GATAD2B (GATA zinc finger domain containing 2B), Chlorocebus sabaeus [A0A0D9S5L0]

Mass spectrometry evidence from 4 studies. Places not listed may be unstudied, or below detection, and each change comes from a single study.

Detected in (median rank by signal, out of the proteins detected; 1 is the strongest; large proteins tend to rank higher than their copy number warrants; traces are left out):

COS-7 cells	rank 1300 of 7900 (1 study)
Vero E6 cells	rank 2500 of 5100 (2 studies, 2400 to 2600)
Vero E6 cells (Chlorocebus sabaeus with Severe acute respiratory syndrome coronavirus 2)	rank 2500 of 4400 (3 studies, 1800 to 2500)